Title: Escherichia coli 3'-5' ssDNA/RNA exonuclease TatD (tatD)

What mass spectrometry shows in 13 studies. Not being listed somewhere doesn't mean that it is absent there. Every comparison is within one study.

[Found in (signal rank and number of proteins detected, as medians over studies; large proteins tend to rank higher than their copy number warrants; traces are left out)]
biofilm | no. 1100 of 2400 (1 study)
cultured cells | no. 1400 of 2400 (8 studies, middle half 1200 to 1600)

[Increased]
hfq deletion vs wild type — Escherichia coli K-12 MG1655 cells grown in Gutnick minimal medium and nitrogen-starved for 24 h — 1.6x (n=3)
lon E240K suppressor vs rnpA49 parent, both at 40 C — Escherichia coli K-12 MG1655 cultures — 1.4x (n=2)
5x rnpA49 amplification vs rnpA49 parent, both at 30 C — Escherichia coli K-12 MG1655 cultures — 1.6x (n=2)
5x rnpA49 amplification vs rnpA49 parent, both at 40 C — Escherichia coli K-12 MG1655 cultures — 1.7x (n=2)

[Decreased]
editing-deficient IleRS vs wild-type IleRS, both with clpB deletion and valine added — Escherichia coli K-12 cells — 1.8x (n=4)
valine added vs no addition, editing-deficient IleRS with clpB deletion — Escherichia coli K-12 cells — 2x (n=4)
human serum vs RPMI medium, 2 h — Escherichia coli clinical strain B36 cells — 1.6x (n=6)
stationary phase (22 h) vs exponential phase (3 h) — Escherichia coli BLR(DE3) cells grown in Luria Bertani broth — 2.6x (n=5)